# Burkholderia cenocepacia BCAL2072 Membrane protein

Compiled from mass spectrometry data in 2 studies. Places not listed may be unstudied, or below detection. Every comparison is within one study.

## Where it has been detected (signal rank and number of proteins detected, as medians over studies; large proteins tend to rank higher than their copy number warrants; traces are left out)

- cultured cells | #390 of 2200 (2 studies)

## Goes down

- Burkholderia cenocepacia K56-2 whole cells grown in LB | pglL deletion vs wild type | 1.8x (n=5)
- Burkholderia cenocepacia K56-2 whole cells grown in LB | OGC deletion vs wild type | 1.8x (n=5)
- Burkholderia cenocepacia K56-2 whole cells grown in LB | pglL and OGC double deletion vs wild type | 1.6x (n=5)